14-3-3 protein eta (YWHAH) in Homo sapiens [Q04917] (entries 1 to 272 of 1363)

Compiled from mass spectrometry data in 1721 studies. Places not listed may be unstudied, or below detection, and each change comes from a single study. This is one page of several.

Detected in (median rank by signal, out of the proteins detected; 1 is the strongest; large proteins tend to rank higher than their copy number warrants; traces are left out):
* pancreatic β-like cell spheroids | rank 12 of 2400 (1 study)
* MAST109 cells | rank 63 of 8700 (1 study)
* Mast97 cells | rank 71 of 8700 (1 study)
* KCNR cells | rank 71 of 8700 (1 study)
* Burkitt lymphoma tumor | rank 59 of 4900 (1 study)
* BJ fibroblasts | rank 47 of 2500 (1 study)
* SEM cells | rank 87 of 8100 (1 study)
* stratum corneum | rank 68 of 3500 (1 study)
* amygdala | rank 53 of 1700 (1 study)
* iPSC-derived midbrain dopaminergic neurons | rank 110 of 6800 (2 studies, 56 to 160)
* parietal cortex | rank 78 of 3700 (1 study)
* neurons | rank 98 of 5800 (1 study)
* dorsolateral prefrontal cortex | rank 75 of 2800 (1 study)
* temporal cortex | rank 98 of 4800 (2 studies, 83 to 110)
* medulla oblongata | rank 78 of 2900 (1 study)
* dentate gyrus | rank 110 of 4900 (1 study)
* Purkinje cells | rank 92 of 3400 (1 study)
* subplate | rank 46 of 830 (1 study)
* pancreatic neuroendocrine neoplasm | rank 140 of 7000 (1 study)
* NBL-S cells | rank 110 of 3900 (1 study)
* anterior lens capsule | rank 130 of 5500 (1 study)
* spinal cord | rank 52 of 820 (1 study)
* germinal vesicle oocytes | rank 150 of 6000 (1 study)
* double-positive cells | rank 140 of 5800 (1 study)
* endometrium | rank 130 of 4000 (1 study)
* oral squamous cell carcinoma | rank 140 of 4600 (1 study)
* blood platelets | rank 110 of 2600 (4 studies, 81 to 160)
* midbrain organoids | rank 140 of 4400 (2 studies, 130 to 150)
* cerebellar white matter | rank 63 of 890 (1 study)
* NLF cells | rank 130 of 3600 (1 study)
* HGEK-16 gingival keratinocytes (Homo sapiens with Aggregatibacter aphrophilus) | rank 130 of 3300 (1 study)
* lung airway cells | rank 85 of 1500 (1 study)
* OECM-1 cells | rank 180 of 6700 (1 study)
* HGEK-16 gingival keratinocytes | rank 130 of 3100 (1 study)
* platelets | rank 130 of 3100 (7 studies, 68 to 410)
* anus | rank 120 of 2600 (1 study)
* HGEK-16 gingival keratinocytes (Homo sapiens with Aggregatibacter aphrophilus with Aggregatibacter actinomycetemcomitans) | rank 140 of 3300 (1 study)
* HGEK-16 gingival keratinocytes (Homo sapiens with Aggregatibacter actinomycetemcomitans) | rank 140 of 3300 (1 study)
* RCC4 cells | rank 200 of 6300 (1 study)
* cerebral cortex | rank 170 of 4600 (6 studies, 80 to 600)
* olfactory bulb | rank 140 of 3000 (2 studies, 130 to 150)
* mammary epithelial and breast cancer cell lines | rank 170 of 4300 (1 study)
* induced neurons | rank 200 of 5900 (5 studies, 60 to 590)
* 2-cell embryo | rank 200 of 6100 (1 study)
* cortical neurons | rank 120 of 2200 (1 study)
* small airway | rank 140 of 2600 (1 study)
* pluripotent stem cells | rank 200 of 5600 (1 study)
* temporal lobe | rank 170 of 3800 (1 study)
* luminal progenitor cells | rank 210 of 5800 (1 study)
* blastocyst | rank 210 of 5800 (1 study)
* MRC-5 cells (Homo sapiens with Simian adenovirus Y25 with Severe acute respiratory syndrome coronavirus 2) | rank 220 of 5900 (1 study)
* SNU-475 cells | rank 92 of 1000 (1 study)
* middle temporal gyrus | rank 160 of 3200 (1 study)
* HMEC-1 cells | rank 170 of 3300 (1 study)
* A1847 cells | rank 190 of 4400 (1 study)
* LX-2 cells | rank 250 of 7300 (2 studies, 210 to 290)
* hippocampus | rank 190 of 4100 (4 studies, 140 to 640)
* lens | rank 88 of 880 (2 studies, 70 to 100)
* HK-2 cells | rank 200 of 4600 (2 studies, 150 to 260)
* frontal cortex | rank 180 of 3500 (6 studies, 130 to 660)
* pancreatic ductal adenocarcinoma xenograft (Homo sapiens with Mus musculus) | rank 160 of 2800 (1 study)
* brainstem | rank 190 of 4000 (1 study)
* liver metastasis | rank 260 of 7000 (1 study)
* trophectoderm-like cells | rank 290 of 8600 (1 study)
* occipital cortex | rank 190 of 3800 (1 study)
* iPSC-derived neurons | rank 260 of 6800 (6 studies, 120 to 590)
* dorsal subventricular zone | rank 88 of 770 (1 study)
* Merkel cell carcinoma xenograft tumor (Homo sapiens with Mus musculus) | rank 330 of 11000 (1 study)
* infrarenal aorta | rank 160 of 2300 (1 study)
* striatum | rank 94 of 840 (1 study)
* prefrontal cortex | rank 130 of 1600 (3 studies, 77 to 220)
* stem cell-derived cerebral organoids | rank 250 of 5600 (1 study)
* seminal vesicle | rank 140 of 1800 (1 study)
* frontal lobe | rank 180 of 3000 (1 study)
* brain | rank 220 of 4300 (6 studies, 78 to 690)
* NALM-6 cells | rank 300 of 8100 (1 study)
* brain organoids (Homo sapiens with Oropouche virus) | rank 240 of 5200 (1 study)
* monocyte-derived mature dendritic cells (Homo sapiens with Human alphaherpesvirus 1) | rank 210 of 3900 (1 study)
* honeycomb cyst airway | rank 200 of 3500 (1 study)
* tumor pericytes | rank 260 of 5600 (1 study)
* AC16 cells | rank 280 of 6500 (2 studies, 170 to 390)
* H1975 cells | rank 190 of 3000 (1 study)
* COR-L24 cells | rank 320 of 8500 (1 study)
* neural stem cells | rank 320 of 8400 (2 studies, 250 to 400)
* low-density neutrophils | rank 200 of 3200 (1 study)
* ChiPS4 cells | rank 220 of 3900 (1 study)
* sensorimotor cortex | rank 200 of 3200 (1 study)
* SKOV3-IP1 cells | rank 290 of 6300 (1 study)
* cerebellum | rank 220 of 3700 (5 studies, 160 to 430)
* HMy2.C1R cells | rank 320 of 7700 (1 study)
* OE19 cells | rank 210 of 3200 (1 study)
* tonsil | rank 230 of 3600 (2 studies, 190 to 270)
* C-33 A cells | rank 140 of 1400 (1 study)
* iPSC-derived neuronal cells | rank 340 of 7600 (1 study)
* substantia nigra | rank 220 of 3200 (4 studies, 140 to 330)
* high-grade glioma | rank 230 of 3500 (2 studies)
* renal proximal tubular epithelial cells | rank 340 of 7500 (1 study)
* 451Lu cells | rank 250 of 4000 (1 study)
* renal proximal tubular epithelial cells (Homo sapiens with BK polyomavirus) | rank 340 of 7500 (1 study)
* placenta barrier model | rank 330 of 7000 (1 study)
* pancreatic cancer cell lines | rank 230 of 3500 (1 study)
* KGN cells | rank 250 of 4100 (3 studies, 240 to 700)
* leukemic stem/progenitor cells | rank 360 of 7800 (1 study)
* neural stem cell spheroids | rank 210 of 2600 (1 study)
* kidney tubular epithelial cells | rank 390 of 9200 (1 study)
* SiHa cells | rank 160 of 1400 (1 study)
* NB1 cells | rank 370 of 8300 (2 studies, 280 to 460)
* mature monocyte-derived dendritic cells (Homo sapiens with human herpesvirus 1) | rank 250 of 3800 (1 study)
* embryoid bodies | rank 350 of 7200 (1 study)
* colon cancer cells | rank 320 of 6100 (1 study)
* neutrophils | rank 220 of 2900 (5 studies, 140 to 260)
* LS174T cells | rank 290 of 4700 (2 studies, 180 to 400)
* dermal microvascular endothelial cells | rank 340 of 6700 (2 studies, 110 to 580)
* coronary artery smooth muscle cells | rank 250 of 3600 (2 studies, 120 to 380)
* dermal lymphatic endothelial cells | rank 290 of 4600 (1 study)
* MRC-5 cells | rank 250 of 3500 (3 studies, 220 to 390)
* activated CD4+ T cells | rank 250 of 3400 (1 study)
* mobilized peripheral blood CD34+ cells | rank 400 of 8300 (1 study)
* cholangiocytes | rank 380 of 7500 (1 study)
* podocytes | rank 230 of 2700 (2 studies, 190 to 260)
* JJN-3 cells | rank 410 of 8400 (1 study)
* imBMEP-A cells | rank 260 of 3500 (1 study)
* KM12L4a cells | rank 330 of 5600 (1 study)
* iPSC-derived microglia | rank 310 of 4800 (4 studies, 72 to 650)
* T cells | rank 270 of 3700 (7 studies, 160 to 660)
* NT2-D1 cells | rank 310 of 4800 (1 study)
* pancreatic tumor epithelium | rank 250 of 3200 (1 study)
* BE(2)-C cells | rank 330 of 5400 (2 studies, 150 to 510)
* monocyte-derived mature dendritic cells (Homo sapiens with Human alphaherpesvirus 2) | rank 280 of 3900 (1 study)
* CD8+ CAR-T cells | rank 360 of 6400 (1 study)
* monocyte-derived mature dendritic cells | rank 280 of 3900 (1 study)
* differentiated neural progenitor cells | rank 350 of 5900 (1 study)
* Hs 578T cells | rank 340 of 5600 (2 studies, 340 to 350)
* iPSC-derived dopaminergic neurons | rank 430 of 8800 (1 study)
* hCMEC/D3 cells | rank 340 of 5500 (2 studies, 210 to 470)
* colorectal adenoma | rank 330 of 5200 (2 studies, 300 to 360)
* NT2 cells | rank 360 of 6100 (2 studies, 230 to 490)
* ERα-CALUX cells | rank 320 of 4700 (1 study)
* H9 embryonic stem cells | rank 310 of 4600 (1 study)
* monocytes | rank 250 of 2900 (4 studies, 160 to 810)
* teratoma | rank 280 of 3400 (1 study)
* mesangial cells | rank 390 of 6800 (1 study)
* Ewing sarcoma cells | rank 400 of 7300 (1 study)
* lateral ganglionic eminence | rank 130 of 770 (1 study)
* reticulocytes | rank 160 of 1200 (1 study)
* RPTEC/TERT1 cells | rank 270 of 3300 (2 studies, 240 to 300)
* induced pluripotent stem cells | rank 400 of 7000 (20 studies, middle half 270 to 630)
* mature monocyte-derived dendritic cells (Homo sapiens with human herpesvirus 2) | rank 300 of 3800 (1 study)
* hepatic progenitor cells | rank 280 of 3400 (1 study)
* bone marrow mesenchymal stromal cells | rank 340 of 4800 (2 studies, 330 to 340)
* HFF-1 cells | rank 330 of 4700 (4 studies, 300 to 410)
* EA.hy926 cells | rank 430 of 7900 (2 studies, 400 to 460)
* KM12C cells | rank 400 of 6800 (1 study)
* alveoli | rank 180 of 1400 (1 study)
* mature monocyte-derived dendritic cells | rank 300 of 3800 (1 study)
* pheochromocytoma cells | rank 300 of 3600 (1 study)
* keratinocytes | rank 310 of 4100 (6 studies, 130 to 570)
* medial ganglionic eminence | rank 140 of 760 (1 study)
* peripheral blood mononuclear cells | rank 380 of 5900 (5 studies, 220 to 1000)
* NCI-H1975 cells | rank 370 of 5500 (2 studies, 310 to 430)
* A549 cells (Homo sapiens with Simian adenovirus Y25 with Severe acute respiratory syndrome coronavirus 2) | rank 400 of 6400 (1 study)
* iPSC-derived cardiomyocyte differentiation culture | rank 330 of 4400 (1 study)
* thyroid | rank 220 of 1900 (3 studies, 27 to 760)
* hTERT RPE-1 cells | rank 430 of 7100 (3 studies, 200 to 620)
* induced regulatory T cells | rank 300 of 3500 (1 study)
* lymphoma cell lines | rank 480 of 9100 (1 study)
* alveolar type 2 epithelial cells | rank 260 of 2600 (1 study)
* microglia | rank 430 of 7200 (1 study)
* endothelial colony forming cells | rank 460 of 8300 (1 study)
* skeletal muscle organoids | rank 160 of 920 (1 study)
* SK-MEL-239 cells | rank 350 of 4700 (1 study)
* cortical organoids | rank 360 of 4800 (5 studies, 240 to 600)
* epithelium overlying fibroblastic foci | rank 260 of 2500 (1 study)
* JHOC-5 cells | rank 430 of 6900 (2 studies, 350 to 510)
* melanoma | rank 440 of 7300 (3 studies, 230 to 610)
* QH cells | rank 310 of 3500 (1 study)
* monocyte-derived dendritic cells | rank 240 of 2100 (1 study)
* LPS141 cells | rank 430 of 6600 (1 study)
* neural progenitor cells | rank 400 of 5700 (5 studies, 280 to 790)
* spleen | rank 300 of 3200 (1 study)
* embryo | rank 180 of 1200 (1 study)
* pancreatic stellate cells | rank 270 of 2600 (2 studies, 190 to 350)
* olfactory mucosa | rank 300 of 3300 (1 study)
* cerebellar cortex | rank 180 of 1100 (2 studies, 72 to 290)
* HCT-15 cells | rank 410 of 5900 (2 studies, 180 to 630)
* lung alveoli | rank 220 of 1700 (1 study)
* SNU-387 cells | rank 420 of 6300 (2 studies, 350 to 500)
* HPAC cells | rank 260 of 2400 (3 studies, 230 to 590)
* bone marrow reticulocytes | rank 220 of 1700 (1 study)
* vertebra | rank 400 of 5700 (1 study)
* iPSC-derived neural cells | rank 490 of 8300 (1 study)
* BJ-5ta cells | rank 430 of 6400 (1 study)
* lung adenocarcinoma cells | rank 450 of 7100 (2 studies, 440 to 470)
* A549 cells (Homo sapiens with Influenza A virus) | rank 450 of 7100 (4 studies, 350 to 1400)
* iPSC-derived midbrain progenitor cells | rank 440 of 6700 (1 study)
* retina | rank 340 of 4100 (2 studies, 110 to 580)
* bone marrow stromal stem cells | rank 330 of 3700 (1 study)
* bone marrow leukemic blasts | rank 250 of 2200 (1 study)
* PNT1A cells | rank 400 of 5300 (1 study)
* synovial membrane | rank 460 of 7000 (1 study)
* iPSC-derived cortical neurons | rank 410 of 5500 (2 studies, 390 to 420)
* Flp-In 293 cells | rank 480 of 7700 (1 study)
* LN-18 cells | rank 260 of 2300 (1 study)
* adrenal gland | rank 440 of 6300 (3 studies, 230 to 610)
* SH-SY5Y cells | rank 460 of 7100 (16 studies, middle half 310 to 750)
* SQ20B cells | rank 320 of 3200 (1 study)
* osteoblasts | rank 470 of 7100 (1 study)
* hematopoietic stem cells | rank 330 of 3500 (1 study)
* bone marrow mesenchymal progenitor cells | rank 330 of 3500 (1 study)
* fibroblastic foci | rank 250 of 2000 (2 studies, 230 to 270)
* T24 cells | rank 370 of 4400 (4 studies, 240 to 540)
* pancreatic tumor | rank 400 of 5100 (4 studies, 220 to 760)
* KM12SM cells | rank 460 of 6700 (1 study)
* vertebral bone marrow | rank 160 of 760 (1 study)
* LS180 cells | rank 590 of 11000 (1 study)
* MUTZ-3 cells | rank 370 of 4200 (1 study)
* testicular peritubular cells | rank 290 of 2600 (2 studies, 220 to 360)
* ovarian tumor | rank 490 of 7300 (3 studies, 420 to 560)
* SK-MEL-147 cells | rank 510 of 8000 (1 study)
* cancer-associated fibroblasts | rank 470 of 6700 (2 studies, 420 to 520)
* Caki-2 cells | rank 260 of 2100 (2 studies, 250 to 280)
* olfactory neuroepithelial cells | rank 310 of 2900 (1 study)
* skin fibroblasts | rank 370 of 4100 (9 studies, middle half 340 to 530)
* cerebral organoids | rank 420 of 5400 (9 studies, middle half 270 to 460)
* paraganglioma | rank 340 of 3500 (1 study)
* CD4+ CAR-T cells | rank 410 of 5100 (1 study)
* HEK293 Flp-In cells | rank 530 of 8400 (1 study)
* SKM-1 cells | rank 450 of 6000 (1 study)
* mural thrombus | rank 240 of 1700 (1 study)
* myotubes | rank 290 of 2500 (3 studies, 290 to 660)
* adipose-derived stem cells | rank 330 of 3100 (1 study)
* soleus muscle | rank 400 of 4700 (2 studies, 250 to 560)
* sweat | rank 180 of 920 (2 studies)
* U251 cells | rank 440 of 5400 (3 studies, 400 to 720)
* neuroepithelial stem cells | rank 340 of 3200 (1 study)
* HPNE cells | rank 300 of 2600 (2 studies, 120 to 490)
* SK-N-BE(2) cells | rank 480 of 6600 (2 studies, 410 to 560)
* epithelial cells | rank 320 of 2900 (1 study)
* placenta | rank 240 of 1600 (3 studies, 100 to 640)
* mesenchymal stem cells | rank 420 of 4800 (4 studies, 240 to 870)
* glioblastoma | rank 350 of 3400 (8 studies, middle half 290 to 510)
* HFFF-TERT fibroblasts | rank 500 of 6900 (2 studies, 380 to 630)
* OVCAR-3 cells | rank 520 of 7300 (3 studies, 410 to 1600)
* PSN1 cells | rank 570 of 8900 (1 study)
* hESC-derived organoids | rank 510 of 7200 (1 study)
* HFFF-TERT fibroblasts (Homo sapiens with Vaccinia virus) | rank 510 of 6900 (2 studies, 380 to 630)
* OCI-AML2 cells | rank 440 of 5200 (2 studies, 350 to 530)
* OVCAR-8 cells | rank 470 of 6000 (3 studies, 220 to 710)
* liver sinusoidal endothelial cells | rank 510 of 6800 (1 study)
* MNT-1 cells | rank 470 of 5800 (2 studies, 340 to 600)
* ascending colon | rank 290 of 2300 (1 study)
* pluripotent stem cell-derived neurons | rank 400 of 4100 (1 study)
* tumor | rank 490 of 6200 (1 study)
* colorectal cancer organoids | rank 420 of 4600 (4 studies, 260 to 450)
* bronchoalveolar lavage fluid (Homo sapiens with Severe acute respiratory syndrome coronavirus 2) | rank 170 of 720 (1 study)
* white matter | rank 280 of 2000 (6 studies, 60 to 720)
* hTERT-BJ-5ta fibroblasts | rank 300 of 2300 (1 study)
* Ewing sarcoma xenograft tumors (Homo sapiens with Mus musculus) | rank 470 of 5600 (1 study)
* BeWo b30 cells | rank 400 of 4000 (1 study)
* tumor interstitial fluid | rank 230 of 1400 (2 studies, 220 to 240)
* patient-derived glioblastoma cells | rank 400 of 4100 (1 study)
* MD55A3 cells | rank 550 of 7700 (1 study)
* HSB-2 cells | rank 360 of 3300 (1 study)
* HPB-ALL cells | rank 360 of 3200 (1 study)
* MDA-MB-468 cells | rank 470 of 5600 (5 studies, 200 to 1500)
* PANC-1 cells | rank 460 of 5300 (9 studies, middle half 420 to 600)
* PANC-1 and stellate cell co-culture | rank 300 of 2200 (1 study)
* MCF7-TR cells | rank 230 of 1300 (1 study)
* HT-29 cells | rank 540 of 7100 (6 studies, 180 to 810)
* Calu-3 cells (Homo sapiens with Severe acute respiratory syndrome coronavirus 2) | rank 550 of 7400 (4 studies, 320 to 1400)
* SaOS-2 cells | rank 470 of 5400 (2 studies, 360 to 570)
* HCT116 cells | rank 450 of 5100 (34 studies, middle half 360 to 580)